Histone H2B (H2BC11) in Bos taurus

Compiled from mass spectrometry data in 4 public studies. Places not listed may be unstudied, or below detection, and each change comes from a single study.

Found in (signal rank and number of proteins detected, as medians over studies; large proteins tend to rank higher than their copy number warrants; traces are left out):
* submandibular gland; rank 6 of 3100 (1 study)
* milk somatic cells; rank 88 of 1500 (1 study)
* longissimus thoracis muscle; rank 110 of 600 (1 study)

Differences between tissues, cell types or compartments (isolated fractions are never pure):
* insoluble fraction of lens cortex fiber cells from bovine lenses | outer cortex region 1 vs outer cortex region 2 | 2x lower (n=4)